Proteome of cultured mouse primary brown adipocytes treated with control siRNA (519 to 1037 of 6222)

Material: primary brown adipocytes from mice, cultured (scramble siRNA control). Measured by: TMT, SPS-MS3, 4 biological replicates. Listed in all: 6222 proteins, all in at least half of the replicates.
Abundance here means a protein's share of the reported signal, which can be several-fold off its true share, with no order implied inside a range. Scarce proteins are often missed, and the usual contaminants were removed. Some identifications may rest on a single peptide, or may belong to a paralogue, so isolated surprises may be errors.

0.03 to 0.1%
Gene	Description
Abcd3	ATP-binding cassette sub-family D member 3
Abcf1	ATP-binding cassette sub-family F member 1
Acad10	Acyl-CoA dehydrogenase family member 10
Acad9	Complex I assembly factor ACAD9, mitochondrial
Acot7	Cytosolic acyl coenzyme A thioester hydrolase
Acsl4	Long-chain-fatty-acid--CoA ligase 4
Acss3	Acyl-CoA synthetase short-chain family member 3, mitochondrial
Actg1	Actin, cytoplasmic 2
Actr3	Actin-related protein 3
Adhfe1	Hydroxyacid-oxoacid transhydrogenase, mitochondrial
Afg2a	ATPase family gene 2 protein homolog A
Agk	Acylglycerol kinase, mitochondrial
Agpat2	1-acyl-sn-glycerol-3-phosphate acyltransferase beta
Ahctf1	Protein ELYS
Ahcy	Adenosylhomocysteinase
Ahsa1	Activator of 90 kDa heat shock protein ATPase homolog 1
Aimp1	Aminoacyl tRNA synthase complex-interacting multifunctional protein 1
Akr1b1	Aldo-keto reductase family 1 member B1
Aldh1l1	Cytosolic 10-formyltetrahydrofolate dehydrogenase
Aldh5a1	Succinate-semialdehyde dehydrogenase, mitochondrial
Ankrd17	Ankyrin repeat domain-containing protein 17
Aoc3	Amine oxidase [copper-containing] 3
Ap2a2	AP-2 complex subunit alpha-2
Apeh	Acylamino-acid-releasing enzyme
Api5	Apoptosis inhibitor 5
Apool	MICOS complex subunit Mic27
Arcn1	Coatomer subunit delta
Arhgef2	Rho guanine nucleotide exchange factor 2
Armc8	Armadillo repeat-containing protein 8
Arpc2	Actin-related protein 2/3 complex subunit 2
Asph	Aspartyl/asparaginyl beta-hydroxylase
Atp13a1	Endoplasmic reticulum transmembrane helix translocase
Atp1a2	Sodium/potassium-transporting ATPase subunit alpha-2
Atp5pd	ATP synthase peripheral stalk subunit d, mitochondrial
Atxn2	Ataxin-2
Auh	Methylglutaconyl-CoA hydratase, mitochondrial
Bgn	Biglycan
Blmh	Bleomycin hydrolase
Bphl	Serine hydrolase BPHL
Bpnt1	3'(2'),5'-bisphosphate nucleotidase 1
Bsg	Basigin
Bzw1	eIF5-mimic protein 2
Cacybp	Calcyclin-binding protein
Cald1	Caldesmon 1
Camk2d	Calcium/calmodulin-dependent protein kinase type II subunit delta
Cap1	Adenylyl cyclase-associated protein 1
Capn2	Calpain-2 catalytic subunit
Capzb	F-actin-capping protein subunit beta
Casp8	Caspase-8
Cbr1	Carbonyl reductase [NADPH] 1
Ccar1	Cell division cycle and apoptosis regulator protein 1
Ccar2	Cell cycle and apoptosis regulator protein 2
Ccdc47	PAT complex subunit CCDC47
Cct2	T-complex protein 1 subunit beta
Cd36	Platelet glycoprotein 4
Cisd1	CDGSH iron-sulfur domain-containing protein 1
Clic4	Chloride intracellular channel protein 4
Clpp	ATP-dependent Clp protease proteolytic subunit, mitochondrial
Cndp2	Cytosolic non-specific dipeptidase
Col15a1	Collagen alpha-1(XV) chain
Col6a1	Collagen alpha-1(VI) chain
Coq6	Ubiquinone biosynthesis monooxygenase COQ6, mitochondrial
Coq9	Ubiquinone biosynthesis protein COQ9, mitochondrial
Csad	Cysteine sulfinic acid decarboxylase
Csnk2a1	Casein kinase II subunit alpha
Ctnna1	Catenin alpha-1
Ctsb	Cathepsin B
Ctsd	Cathepsin D
Cttn	Src substrate cortactin
Cul2	Cullin-2
Cul5	Cullin-5
Cyb5r3	NADH-cytochrome b5 reductase 3
Cyc1	Cytochrome c1, heme protein, mitochondrial
Dars2	Aspartate--tRNA ligase, mitochondrial
Dbt	Lipoamide acyltransferase component of branched-chain alpha-keto acid dehydrogenase complex, mitochondrial
Ddhd2	Triacylglycerol hydrolase DDHD2
Ddx23	DEAD (Asp-Glu-Ala-Asp) box polypeptide 23
Ddx5	Probable ATP-dependent RNA helicase DDX5
Dglucy	D-glutamate cyclase, mitochondrial
Dhrs4	Dehydrogenase/reductase SDR family member 4
Dhx30	ATP-dependent RNA helicase DHX30
Dhx36	ATP-dependent DNA/RNA helicase DHX36
Dock7	Dedicator of cytokinesis protein 7
Dst	Dystonin
Ech1	Delta(3,5)-Delta(2,4)-dienoyl-CoA isomerase, mitochondrial
Echdc1	Ethylmalonyl-CoA decarboxylase
Eci2	Enoyl-CoA delta isomerase 2
Ecpas	Proteasome adapter and scaffold protein ECM29
Ecsit	Evolutionarily conserved-signaling intermediate in Toll pathway, mitochondrial
Eef1d	Elongation factor 1-delta
Eif3i	Eukaryotic translation initiation factor 3 subunit I
Eif4a3	Eukaryotic initiation factor 4A-III
Eif5a	Eukaryotic translation initiation factor 5A-1
Elp1	Elongator complex protein 1
Eno3	Beta-enolase
Ephx1	Epoxide hydrolase 1
Eppk1	Epiplakin
Eps15	Epidermal growth factor receptor substrate 15
Eps15l1	Epidermal growth factor receptor substrate 15-like 1
Ezr	Ezrin
Fah	Fumarylacetoacetase
Fam162a	Protein FAM162A
Farsa	Phenylalanine--tRNA ligase alpha subunit
Farsb	Phenylalanine--tRNA ligase beta subunit
Fbl	rRNA 2'-O-methyltransferase fibrillarin
Fermt2	Fermitin family homolog 2
Foxred1	FAD-dependent oxidoreductase domain-containing protein 1
Fxr1	RNA-binding protein FXR1
Gart	Trifunctional purine biosynthetic protein adenosine-3
Gcc2	GRIP and coiled-coil domain-containing protein 2
Glul	Glutamine synthetase
Gnpat	Dihydroxyacetone phosphate acyltransferase
Got1	Aspartate aminotransferase, cytoplasmic
Gspt1	Eukaryotic peptide chain release factor GTP-binding subunit ERF3A
Gstm2	Glutathione S-transferase Mu 2
Hars2	Histidine--tRNA ligase, mitochondrial
Hcfc1	Host cell factor 1
Hdgf	Hepatoma-derived growth factor
Hectd1	E3 ubiquitin-protein ligase HECTD1
Hibadh	3-hydroxyisobutyrate dehydrogenase, mitochondrial
Hmgb1	High mobility group protein B1
Hmox1	Heme oxygenase 1
Hnrnpa2b1	Heterogeneous nuclear ribonucleoproteins A2/B1
Hnrnpa3	Heterogeneous nuclear ribonucleoprotein A3
Hnrnpab	Heterogeneous nuclear ribonucleoprotein A/B
Hprt1	Hypoxanthine-guanine phosphoribosyltransferase
Ilf3	Interleukin enhancer-binding factor 3
Ipo5	Importin-5
Ipo9	Importin-9
Itih5	Inter-alpha-trypsin inhibitor heavy chain H5
Kpnb1	Importin subunit beta-1
Kyat3	Kynurenine--oxoglutarate transaminase 3
Lman2	Vesicular integral-membrane protein VIP36
Lpin1	Phosphatidate phosphatase LPIN1
Lpl	Lipoprotein lipase
Lpp	Lipoma-preferred partner homolog
Lrba	Lipopolysaccharide-responsive and beige-like anchor protein
Lrrc40	Leucine-rich repeat-containing protein 40
Lrrc47	Leucine-rich repeat-containing protein 47
Ltn1	E3 ubiquitin-protein ligase listerin
Marcks	Myristoylated alanine-rich C-kinase substrate
Mat2a	S-adenosylmethionine synthase isoform type-2
Mavs	Mitochondrial antiviral-signaling protein
Mccc2	Methylcrotonoyl-CoA carboxylase beta chain, mitochondrial
Mecr	Enoyl-[acyl-carrier-protein] reductase, mitochondrial
Metap1	Methionine aminopeptidase 1
Mfn2	Mitofusin-2
Mrpl15	Large ribosomal subunit protein uL15m
Mrps22	Small ribosomal subunit protein mS22
Mrps27	Small ribosomal subunit protein mS27
Mrps31	Small ribosomal subunit protein mS31
Mrps35	Small ribosomal subunit protein mS35
Mrps7	Small ribosomal subunit protein uS7m
Mtap	S-methyl-5'-thioadenosine phosphorylase
Mtco2	Cytochrome c oxidase subunit 2
Mtdh	Protein LYRIC
Mtif2	Translation initiation factor IF-2, mitochondrial
Mtor	Serine/threonine-protein kinase mTOR
Mybbp1a	Myb-binding protein 1A
Ndrg2	Protein NDRG2
Ndufa13	NADH dehydrogenase [ubiquinone] 1 alpha subcomplex subunit 13
Ndufa9	NADH dehydrogenase [ubiquinone] 1 alpha subcomplex subunit 9, mitochondrial
Ndufb10	NADH dehydrogenase [ubiquinone] 1 beta subcomplex subunit 10
Ndufb11	NADH dehydrogenase [ubiquinone] 1 beta subcomplex subunit 11, mitochondrial
Ndufv2	NADH dehydrogenase [ubiquinone] flavoprotein 2, mitochondrial
Nid1	Nidogen-1
Nop56	Nucleolar protein 56
Nrdc	Nardilysin
Nsf	Vesicle-fusing ATPase
Nsfl1c	NSFL1 cofactor p47
Nudc	Nuclear migration protein nudC
Nup133	Nuclear pore complex protein Nup133
Nup93	Nuclear pore complex protein Nup93
Ogfr	Opioid growth factor receptor
Pabpc4	Polyadenylate-binding protein
Pafah1b1	Platelet-activating factor acetylhydrolase IB subunit beta
Pcyox1	Prenylcysteine oxidase 1
Pde3b	cGMP-inhibited 3',5'-cyclic phosphodiesterase 3B
Pdk1	[Pyruvate dehydrogenase (acetyl-transferring)] kinase isozyme 1, mitochondrial
Pdxdc1	Pyridoxal-dependent decarboxylase domain-containing protein 1
Pebp1	Phosphatidylethanolamine-binding protein 1
Pfas	Phosphoribosylformylglycinamidine synthase
Pfn1	Profilin-1
Phb1	Prohibitin 1
Picalm	Phosphatidylinositol-binding clathrin assembly protein
Plin3	Perilipin-3
Pls3	Plastin-3
Pmm2	Phosphomannomutase 2
Pnn	Pinin
Pnpla8	Calcium-independent phospholipase A2-gamma
Pofut2	GDP-fucose protein O-fucosyltransferase 2
Polr2a	DNA-directed RNA polymerase II subunit RPB1
Ppid	Peptidyl-prolyl cis-trans isomerase D
Ppp2cb	Serine/threonine-protein phosphatase 2A catalytic subunit beta isoform
Prdx2	Peroxiredoxin-2
Prdx4	Peroxiredoxin-4
Prpf19	Pre-mRNA-processing factor 19
Prpf6	Pre-mRNA-processing factor 6
Psat1	Phosphoserine aminotransferase
Psma4	Proteasome subunit alpha type-4
Psmc5	26S proteasome regulatory subunit 8
Psmc6	26S proteasome regulatory subunit 10B
Psmd11	26S proteasome non-ATPase regulatory subunit 11
Psmd13	26S proteasome non-ATPase regulatory subunit 13
Psmd14	26S proteasome non-ATPase regulatory subunit 14
Psme3	Proteasome activator complex subunit 3
Psme4	Proteasome activator complex subunit 4
Ptges2	Prostaglandin E synthase 2
Ptpn11	Tyrosine-protein phosphatase non-receptor type 11
Pygb	Glycogen phosphorylase, brain form
Qki	KH domain-containing RNA-binding protein QKI
Rab3gap1	Rab3 GTPase-activating protein catalytic subunit
Rab6a	Ras-related protein Rab-6A
Ralb	Ras-related protein Ral-B
Rangap1	Ran GTPase-activating protein 1
Rap1gds1	Rap1 GTPase-GDP dissociation stimulator 1
Rdx	Radixin
Rhot2	Mitochondrial Rho GTPase 2
Rnpep	Aminopeptidase B
Rock1	Rho-associated protein kinase 1
Rpl11	Large ribosomal subunit protein uL5
Rpl23	Large ribosomal subunit protein uL14
Rpl23a	Large ribosomal subunit protein uL23
Rpl32	Large ribosomal subunit protein eL32
Rpl6	Large ribosomal subunit protein eL6
Rplp0	Large ribosomal subunit protein uL10
Rpn2	Dolichyl-diphosphooligosaccharide--protein glycosyltransferase subunit 2
Rps12	Small ribosomal subunit protein eS12
Rps19	Small ribosomal subunit protein eS19
Rps24	Small ribosomal subunit protein eS24
Rps4x	Small ribosomal subunit protein eS4
Rps6	Small ribosomal subunit protein eS6
Rps9	Small ribosomal subunit protein uS4
Rrm1	Ribonucleoside-diphosphate reductase large subunit
Rrp12	RRP12-like protein
Rtcb	RNA-splicing ligase RtcB homolog
Sars2	Serine--tRNA ligase, mitochondrial
Sart3	Spliceosome associated factor 3, U4/U6 recycling protein
Scfd1	Sec1 family domain-containing protein 1
Sec23ip	SEC23-interacting protein
Sec24b	Sec24-related gene family, member B (S. cerevisiae)
Sec24c	Sec24-related gene family, member C (S. cerevisiae)
Septin7	Septin-7
Serbp1	SERPINE1 mRNA-binding protein 1
Sf3b2	Splicing factor 3B subunit 2
Sfpq	Splicing factor, proline- and glutamine-rich
Sfxn1	Sideroflexin-1
Sgpl1	Sphingosine-1-phosphate lyase 1
Sh3kbp1	SH3 domain-containing kinase-binding protein 1
Sik2	Serine/threonine-protein kinase SIK2
Slc25a20	Mitochondrial carnitine/acylcarnitine carrier protein
Slc3a2	Amino acid transporter heavy chain SLC3A2
Slmap	Sarcolemmal membrane-associated protein
Smarcc2	SWI/SNF complex subunit SMARCC2
Smchd1	Structural maintenance of chromosomes flexible hinge domain-containing protein 1
Smpd2	Sphingomyelin phosphodiesterase 2
Sntb1	Beta-1-syntrophin
Sod2	Superoxide dismutase [Mn], mitochondrial
Son	Protein SON
Spr	Sepiapterin reductase
Sqor	Sulfide:quinone oxidoreductase, mitochondrial
Srp72	Signal recognition particle subunit SRP72
Srrm2	Serine/arginine repetitive matrix protein 2
Srrt	Serrate RNA effector molecule homolog
Ssrp1	FACT complex subunit SSRP1
St13	Hsc70-interacting protein
Tagln2	Transgelin-2
Tbc1d4	TBC1 domain family member 4
Tbrg4	FAST kinase domain-containing protein 4
Tenm4	Teneurin-4
Tep1	Telomerase protein component 1
Tfam	Transcription factor A, mitochondrial
Tjp1	Tight junction protein ZO-1
Tm9sf3	Transmembrane 9 superfamily member 3
Tmx3	Protein disulfide-isomerase TMX3
Tnks1bp1	182 kDa tankyrase-1-binding protein
Tpm1	Tropomyosin alpha-1 chain
Tpt1	Translationally-controlled tumor protein
Trappc8	Trafficking protein particle complex 8
Trim28	Transcription intermediary factor 1-beta
Trip12	E3 ubiquitin-protein ligase TRIP12
Trmu	Mitochondrial tRNA-specific 2-thiouridylase 1
Tsfm	Elongation factor Ts, mitochondrial
Txn	Thioredoxin
Txndc5	Thioredoxin domain-containing protein 5
Uba6	Ubiquitin-like modifier-activating enzyme 6
Ube4b	Ubiquitin conjugation factor E4 B
Ufl1	E3 UFM1-protein ligase 1
Ugdh	UDP-glucose 6-dehydrogenase
Upf1	Regulator of nonsense transcripts 1
Usp14	Ubiquitin carboxyl-terminal hydrolase 14
Usp4	Ubiquitin carboxyl-terminal hydrolase 4
Usp5	Ubiquitin carboxyl-terminal hydrolase 5
Vac14	Protein VAC14 homolog
Vat1	Synaptic vesicle membrane protein VAT-1 homolog
Vdac3	Non-selective voltage-gated ion channel VDAC3
Vps13d	Vacuolar protein sorting 13D
Vps26a	Vacuolar protein sorting-associated protein 26A
Vps35	Vacuolar protein sorting-associated protein 35
Vwa5a	von Willebrand factor A domain-containing protein 5A
Xpnpep1	Xaa-Pro aminopeptidase 1
Xrn2	5'-3' exoribonuclease 2
Ywhaz	14-3-3 protein zeta/delta

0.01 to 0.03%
Gene name	Description
Acaa1b	3-ketoacyl-CoA thiolase B, peroxisomal
Acin1	Apoptotic chromatin condensation inducer in the nucleus
Acot2	Acyl-coenzyme A thioesterase 2, mitochondrial
Acsf3	Malonate--CoA ligase ACSF3, mitochondrial
Acss2	Acetyl-coenzyme A synthetase, cytoplasmic
Actr2	Actin-related protein 2
Adcy5	Adenylate cyclase type 5
Adss1	Adenylosuccinate synthetase isozyme 1
Agpat3	1-acyl-sn-glycerol-3-phosphate acyltransferase gamma
Akap9	A-kinase anchor protein 9
Aldh4a1	Delta-1-pyrroline-5-carboxylate dehydrogenase, mitochondrial
Aldh7a1	Alpha-aminoadipic semialdehyde dehydrogenase
Ano10	Anoctamin-10
Atg7	Ubiquitin-like modifier-activating enzyme ATG7
Atp5mg	ATP synthase F(0) complex subunit g, mitochondrial
Atp6v0a1	V-type proton ATPase 116 kDa subunit a 1
Atp6v1c1	V-type proton ATPase subunit C 1
Atp6v1d	V-type proton ATPase subunit D
Atp6v1h	V-type proton ATPase subunit H
Atxn10	Ataxin-10
Atxn2l	Ataxin-2-like protein
Ca5b	Carbonic anhydrase 5B, mitochondrial
Capza1	F-actin-capping protein subunit alpha
Cdc37	Hsp90 co-chaperone Cdc37
Cdc42bpb	Serine/threonine-protein kinase MRCK beta
Celf1	CUGBP Elav-like family member 1
Chchd3	MICOS complex subunit Mic19
Chmp4b	Charged multivesicular body protein 4b
Ckap5	Cytoskeleton-associated protein 5
Cmbl	Carboxymethylenebutenolidase homolog
Cmpk1	UMP-CMP kinase
Cops2	COP9 signalosome complex subunit 2
Cops5	COP9 signalosome complex subunit 5
Coq5	2-methoxy-6-polyprenyl-1,4-benzoquinol methylase, mitochondrial
Coq8b	Atypical kinase COQ8B, mitochondrial
Coro1b	Coronin-1B
Cox5a	Cytochrome c oxidase subunit 5A, mitochondrial
Cpne1	Copine-1
Cpt1a	Carnitine O-palmitoyltransferase 1, liver isoform
Cth	Cystathionine gamma-lyase
Cul3	Cullin-3
Cul4b	Cullin-4B
Cyfip1	Cytoplasmic FMR1-interacting protein 1
Cyp51a1	Lanosterol 14-alpha demethylase
Dctn2	Dynactin subunit 2
Ddost	Dolichyl-diphosphooligosaccharide--protein glycosyltransferase 48 kDa subunit
Ddt	D-dopachrome decarboxylase
Ddx17	Probable ATP-dependent RNA helicase DDX17
Dhx29	ATP-dependent RNA helicase DHX29
Dnaja2	DnaJ homolog subfamily A member 2
Dpep1	Dipeptidase 1
Dync1li1	Cytoplasmic dynein 1 light intermediate chain 1
Ehbp1l1	EH domain-binding protein 1-like protein 1
Ehd4	EH domain-containing protein 4
Eif2a	Eukaryotic translation initiation factor 2A
Eif2s3y	Eukaryotic translation initiation factor 2 subunit 3, Y-linked
Eif3j2	Eukaryotic translation initiation factor 3 subunit J-B
Eif4a2	Eukaryotic initiation factor 4A-II
Elac2	Zinc phosphodiesterase ELAC protein 2
Emc1	ER membrane protein complex subunit 1
Emc8	ER membrane protein complex subunit 8
Erlin2	Erlin-2
Esyt2	Extended synaptotagmin-2
Faf2	FAS-associated factor 2
Fhl1	Four and a half LIM domains protein 1
Fkbp10	Peptidyl-prolyl cis-trans isomerase FKBP10
Gak	Cyclin-G-associated kinase
Galk1	Galactokinase
Gatd3	Glutamine amidotransferase-like class 1 domain-containing protein 3, mitochondrial
Gfm2	Ribosome-releasing factor 2, mitochondrial
Glrx3	Glutaredoxin-3
Gls	Glutaminase kidney isoform, mitochondrial
Gpat3	Glycerol-3-phosphate acyltransferase 3
Grb10	Growth factor receptor-bound protein 10
Gss	Glutathione synthetase
Gstp1	Glutathione S-transferase P 1
Gstz1	Maleylacetoacetate isomerase
H1-2	Histone H1.2
H3c2	Histone H3.2
H6pd	GDH/6PGL endoplasmic bifunctional protein
Hccs	Holocytochrome c-type synthase
Hmbs	Porphobilinogen deaminase
Hnrnpc	Heterogeneous nuclear ribonucleoproteins C1/C2
Hsd17b10	3-hydroxyacyl-CoA dehydrogenase type-2
Hsd17b12	Very-long-chain 3-oxoacyl-CoA reductase
Igf2bp1	Insulin-like growth factor 2 mRNA-binding protein 1
Inppl1	Phosphatidylinositol 3,4,5-trisphosphate 5-phosphatase 2
Iscu	Iron-sulfur cluster assembly enzyme ISCU
Itgb1	Integrin beta-1
Kif13b	Kinesin family member 13B
Lactb2	Endoribonuclease LACTB2
Lars2	Probable leucine--tRNA ligase, mitochondrial
Lemd2	LEM domain-containing protein 2
Lman1	Protein ERGIC-53
Lmnb2	Lamin-B2
Lrrc59	Leucine-rich repeat-containing protein 59
Lss	Lanosterol synthase
Macroh2a1	Core histone macro-H2A.1
Maoa	Amine oxidase [flavin-containing] A
Matr3	Matrin-3
Mcat	Malonyl-CoA-acyl carrier protein transacylase, mitochondrial
Mgll	Monoglyceride lipase
Mia2	Melanoma inhibitory activity protein 2
Mpp1	55 kDa erythrocyte membrane protein
Mrpl10	Large ribosomal subunit protein uL10m
Mrpl11	Large ribosomal subunit protein uL11m
Mrpl28	Large ribosomal subunit protein bL28m
Mrpl37	Large ribosomal subunit protein mL37
Mrps15	Small ribosomal subunit protein uS15m
Mrps23	Small ribosomal subunit protein mS23
Mrps5	Small ribosomal subunit protein uS5m
Mta2	Metastasis-associated protein MTA2
Mtarc2	Mitochondrial amidoxime reducing component 2
Mthfd2	Bifunctional methylenetetrahydrofolate dehydrogenase/cyclohydrolase, mitochondrial
Mtrex	Exosome RNA helicase MTR4
Mtx1	Metaxin-1
Myo6	Unconventional myosin-VI
Naa25	N-alpha-acetyltransferase 25, NatB auxiliary subunit
Naa50	N-alpha-acetyltransferase 50
Naxd	ATP-dependent (S)-NAD(P)H-hydrate dehydratase
Ncln	BOS complex subunit NCLN
Ndufaf1	Complex I intermediate-associated protein 30, mitochondrial
Ndufb7	NADH dehydrogenase [ubiquinone] 1 beta subcomplex subunit 7
Ndufb8	NADH dehydrogenase [ubiquinone] 1 beta subcomplex subunit 8, mitochondrial
Ndufc2	NADH dehydrogenase [ubiquinone] 1 subunit C2
Nek9	Serine/threonine-protein kinase Nek9
Nop58	Nucleolar protein 58
Nploc4	Nuclear protein localization protein 4 homolog
Nsdhl	Sterol-4-alpha-carboxylate 3-dehydrogenase, decarboxylating
Nup107	Nuclear pore complex protein Nup107
Nup155	Nuclear pore complex protein Nup155
Otub1	Ubiquitin thioesterase OTUB1
P3h1	Prolyl 3-hydroxylase 1
P4ha2	Prolyl 4-hydroxylase subunit alpha-2
Palm	Paralemmin-1
Pcbp3	Poly(rC)-binding protein 3
Pdcd11	Protein RRP5 homolog
Pdk2	[Pyruvate dehydrogenase (acetyl-transferring)] kinase isozyme 2, mitochondrial
Pdk3	[Pyruvate dehydrogenase (acetyl-transferring)] kinase isozyme 3, mitochondrial
Pdlim5	PDZ and LIM domain protein 5
Pex19	Peroxisomal biogenesis factor 19
Pex5	Peroxisomal targeting signal 1 receptor
Phldb1	Pleckstrin homology-like domain family B member 1
Plod1	Procollagen-lysine,2-oxoglutarate 5-dioxygenase 1
Plod2	Procollagen-lysine,2-oxoglutarate 5-dioxygenase 2
Pmpcb	Mitochondrial-processing peptidase subunit beta
Pnpla2	Patatin-like phospholipase domain-containing protein 2
Poldip2	Polymerase delta-interacting protein 2
Polrmt	DNA-directed RNA polymerase, mitochondrial
Ppif	Peptidyl-prolyl cis-trans isomerase F, mitochondrial
Ppme1	Protein phosphatase methylesterase 1
Ppp5c	Serine/threonine-protein phosphatase 5
Ppp6r1	Serine/threonine-protein phosphatase 6 regulatory subunit 1
Prmt5	Protein arginine N-methyltransferase 5
Prxl2a	Peroxiredoxin-like 2A
Psmb4	Proteasome subunit beta type-4
Psmb5	Proteasome subunit beta type-5
Psmc2	26S proteasome regulatory subunit 7
Puf60	Poly(U)-binding-splicing factor PUF60
Rab3gap2	Rab3 GTPase-activating protein non-catalytic subunit
Rab7a	Ras-related protein Rab-7a
Rabgap1	Rab GTPase-activating protein 1
Raph1	Ras association (RalGDS/AF-6) and pleckstrin homology domains 1
Rbm15	RNA-binding protein 15
Rbm25	RNA-binding protein 25
Rheb	GTP-binding protein Rheb
Rhot1	Mitochondrial Rho GTPase 1
Rmdn3	Regulator of microtubule dynamics protein 3
Rock2	Rho-associated protein kinase
Rpl12	Large ribosomal subunit protein uL11
Rpl13a	Large ribosomal subunit protein uL13
Rpl18a	Large ribosomal subunit protein eL20
Rpl30	Large ribosomal subunit protein eL30
Rpl7	Large ribosomal subunit protein uL30
Rps17	Small ribosomal subunit protein eS17
Rps27l	Small ribosomal subunit protein eS27-like
Rptor	Regulatory-associated protein of mTOR
Ruvbl1	RuvB-like 1
Ruvbl2	RuvB-like 2
Sart1	U4/U6.U5 tri-snRNP-associated protein 1
Sbds	Ribosome maturation protein SBDS
Sbf1	Myotubularin-related protein 5
Scd1	Acyl-CoA desaturase 1
Sec16a	Protein transport protein Sec16A
Sec23a	Protein transport protein Sec23A
Sec24a	Protein transport protein Sec24A
Sel1l	Protein sel-1 homolog 1
Septin9	Septin-9
Sf3a1	Splicing factor 3A subunit 1
Sf3a3	Splicing factor 3A subunit 3
Sh3glb2	Endophilin-B2
Skic2	Superkiller complex protein 2
Skic3	Superkiller complex protein 3
Sparc	SPARC
Spg7	Mitochondrial inner membrane m-AAA protease component paraplegin
Srp68	Signal recognition particle subunit SRP68
Stbd1	Starch-binding domain-containing protein 1
Tars2	Threonine--tRNA ligase, mitochondrial
Tecr	Very-long-chain enoyl-CoA reductase
Tfrc	Transferrin receptor protein 1
Thop1	Thimet oligopeptidase
Thrsp	Thyroid hormone-inducible hepatic protein
Tmed5	Transmembrane emp24 domain-containing protein 5
Tomm40	Mitochondrial import receptor subunit TOM40 homolog
Ttll12	Tubulin--tyrosine ligase-like protein 12
Ubap2l	Ubiquitin-associated protein 2-like
Ube3a	Ubiquitin-protein ligase E3A
Uck1	Uridine-cytidine kinase 1
Usp15	Ubiquitin carboxyl-terminal hydrolase 15
Usp19	Ubiquitin carboxyl-terminal hydrolase 19
Usp24	Ubiquitin carboxyl-terminal hydrolase 24
Usp8	Ubiquitin carboxyl-terminal hydrolase 8
Vps29	Vacuolar protein sorting-associated protein 29
Vps4b	Vacuolar protein sorting-associated protein 4B
Xdh	Xanthine dehydrogenase/oxidase
Zfr	Zinc finger RNA-binding protein